Plasma lipid species in mice bearing A375 human melanoma xenografts on a control diet [1-182 of 364]

Plasma was collected by cardiac puncture from immunocompromised mice carrying subcutaneous tumours grown from A375, a BRAF-mutant human melanoma cell line. The mice ate a standard control diet and served as the reference for animals given ketogenic diets. Lipids were quantified with a targeted panel covering cholesteryl esters, phosphatidylcholines, lysophosphatidylcholines, sphingolipids, diglycerides and triglycerides.

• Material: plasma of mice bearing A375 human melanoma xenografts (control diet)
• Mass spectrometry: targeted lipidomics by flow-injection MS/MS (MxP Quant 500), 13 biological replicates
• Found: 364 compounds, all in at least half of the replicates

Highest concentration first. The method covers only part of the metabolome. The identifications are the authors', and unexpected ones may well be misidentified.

• CE 20:4
• CE 18:2
• PC 34:1
• PC 34:2
• PC 36:2
• TG 18:1_34:1
• CE 18:1
• LPC 16:0
• CE 22:6
• PC 36:4
• TG 16:0_36:2
• PC 38:4
• PC 36:3
• LPC 18:2
• TG 18:1_36:2
• PC 38:6
• LPC 18:1
• LPC 18:0
• TG 18:1_34:2
• CE 16:1
• CE 16:0
• PC 36:1
• TG 16:0_36:3
• TG 18:2_34:1
• PC 38:5
• PC 38:3
• TG 16:0_34:1
• PC 40:6
• LPC 20:4
• CE 20:3
• TG 18:1_36:3
• CE 20:5
• TG 16:0_34:2
• SM 18:1;O2/16:0
• TG 18:1_32:1
• TG 16:1_34:1
• TG 18:1_36:1
• TG 18:1_32:0
• TG 16:1_36:2
• SM 18:1;O2/24:1
• TG 18:2_36:2
• TG 18:2_34:2
• CE 18:3
• LPC 20:3
• PC 32:0
• TG 16:1_34:2
• PC 32:1
• TG 18:1_34:3
• PC O-36:2
• CE 22:5
• PC 40:5
• TG 22:6_34:1
• TG 16:0_36:4
• TG 20:4_34:1
• PC O-34:1
• PC 34:3
• TG 16:1_36:3
• TG 20:3_34:1
• LPC 16:1
• PC O-38:2
• TG 16:0_34:3
• PC O-36:1
• TG 18:1_36:4
• TG 18:2_36:3
• TG 18:2_32:0
• SM 18:1;O2/24:0
• TG 18:2_34:0
• TG 20:4_36:2
• TG 18:2_32:1
• TG 16:0_32:1
• TG 16:0_38:2
• TG 18:2_36:1
• TG 20:1_34:1
• PC O-38:4
• TG 16:0_34:0
• TG 18:0_36:2
• PC 36:5
• PC O-38:5
• HexCer 18:1;O2/24:1
• TG 18:1_38:5
• TG 18:1_32:2
• TG 16:0_38:3
• TG 22:5_34:1
• HexCer 18:1;O2/22:0
• PC O-36:4
• DG 18:1_18:1
• TG 20:2_34:1
• SM 18:1;O2/18:0
• TG 14:0_36:2
• DG 18:1_18:2
• TG 18:0_36:3
• TG 16:0_32:0
• PC O-38:3
• TG 16:0_38:4
• TG 18:0_34:2
• TG 20:4_34:2
• SM 18:1;O2/16:1
• TG 18:1_33:1
• LPC 17:0
• TG 16:1_36:1
• TG 20:3_34:2
• TG 18:3_34:1
• PC O-40:6
• TG 18:1_35:2
• TG 22:6_34:2
• PC O-40:4
• TG 16:1_32:1
• SM 18:1;O2/14:1;O
• TG 16:1_34:0
• TG 18:1_38:6
• PC O-38:1
• TG 18:1_30:0
• TG 14:0_34:1
• TG 20:1_34:2
• TG 16:0_32:2
• TG 16:0_38:5
• TG 20:4_36:3
• PC 40:4
• PC O-34:2
• SM 18:1;O2/22:1;O
• TG 16:0_35:2
• TG 20:3_36:3
• PC O-38:6
• HexCer 18:1;O2/16:0
• PC O-36:3
• TG 16:0_40:7
• TG 17:1_34:1
• TG 20:2_34:2
• PC O-40:1
• PC O-40:5
• TG 16:1_32:0
• SM 18:1;O2/22:2;O
• TG 22:5_34:2
• PC 38:0
• PC O-36:5
• PC O-38:0
• TG 18:1_30:1
• HexCer 18:1;O2/23:0
• TG 17:0_34:1
• DG 17:0_18:1
• TG 18:2_36:4
• TG 14:0_36:3
• TG 14:0_34:2
• TG 16:0_40:6
• TG 18:1_36:0
• TG 18:0_36:4
• TG 18:2_34:3
• TG 18:3_36:2
• Cer 18:1;O2/24:1
• TG 18:0_32:0
• TG 22:6_32:0
• TG 18:1_36:5
• SM 18:1;O2/18:1
• PC O-42:0
• TG 16:0_38:1
• TG 16:0_38:6
• PC O-40:3
• PC 30:0
• TG 16:1_34:3
• TG 22:6_32:1
• TG 16:0_35:1
• TG 18:2_38:4
• TG 16:1_36:4
• TG 18:3_34:2
• TG 20:4_34:0
• TG 20:1_32:1
• TG 16:1_38:3
• TG 18:0_32:1
• TG 18:2_38:5
• TG 20:5_34:1
• PC 32:2
• TG 14:0_36:1
• TG 20:1_34:0
• TG 20:3_34:0
• TG 18:1_33:0
• TG 17:0_34:2
• TG 18:2_32:2
• TG 20:4_32:1
• TG 20:5_36:2
• HexCer 18:1;O2/24:0
• PC O-42:3
• TG 16:0_33:1

Cholesteryl esters of arachidonic and linoleic acid lead the list, followed by PC 34:1 and PC 34:2, as expected for lipoprotein-rich mouse plasma. Only lipids on the fixed panel were measured.